Title: Polar metabolites in blood plasma of saline-infused, unirradiated mice (positive-mode LC-MS)

These mice were the controls in an iron-overload and irradiation study: they received retro-orbital saline infusions twice a week for two weeks and were not irradiated. Blood was drawn by cardiac puncture into heparin, and the plasma was extracted with methanol, acetonitrile and water. Polar metabolites were then measured by reversed-phase LC-MS in positive ion mode.

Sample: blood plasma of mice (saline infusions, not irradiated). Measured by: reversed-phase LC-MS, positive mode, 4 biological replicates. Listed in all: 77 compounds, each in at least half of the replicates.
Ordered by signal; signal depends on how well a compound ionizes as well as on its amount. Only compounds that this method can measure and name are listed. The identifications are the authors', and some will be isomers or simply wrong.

* Valine
* Leucine or Isoleucine
* Creatine
* Tryptophan
* Proline
* CAR 2:0
* Alanine
* Carnitine
* Methionine
* Phenylalanine
* Lysine
* Phosphate
* Glutamine
* Tyrosine
* Arginine
* 5-Oxoproline
* Anthranilic acid
* Threonine
* Creatinine
* Histidine
* Nicotinamide
* Taurine
* Acetylcholine
* Dimethylglycine
* Citrulline
* Serine
* Ornithine
* CAR 3:0
* N-Acetylornithine
* Asparagine
* Indole-3-acetaldehyde
* Indole
* trans-4-Hydroxyproline
* Methionine sulfoxide
* Glutamic acid
* Indoxyl
* Pyridoxamine 5'-phosphate
* Pantothenol
* Allantoic acid
* 5,6-Dihydrothymine
* CAR 4:0
* Indole-3-acetic acid
* Guanidoacetic acid
* Cystine
* Serotonin
* 5-Hydroxyisouric acid
* Pyridoxal
* Phosphoserine
* 2',3'-Cyclic CMP
* Cytosine
* S-Glutathionylcysteine
* IDP
* 5,6-Dihydrouracil
* CAR 4:0;OH
* S1P
* Aspartic acid
* CAR 16:0
* N-Methylethanolamine phosphate
* CAR 14:1
* 2-Oxoarginine
* Kynurenine
* CAR 14:0
* CAR 5:1
* CAR 18:1
* CAR 16:1
* Hydroxyisovalerylcarnitine
* Glutathione disulfide
* CAR 12:0
* CAR 6:0
* Glutathione
* Sphingosine
* CAR 10:1
* Spermidine
* CAR 8:0
* CAR 12:1
* CAR 20:4
* CAR 18:2;OH

The largest signals come from the branched-chain amino acids valine and leucine/isoleucine, followed by creatine, tryptophan and proline. Acetylcarnitine heads a long series of acylcarnitines that runs down to long-chain species.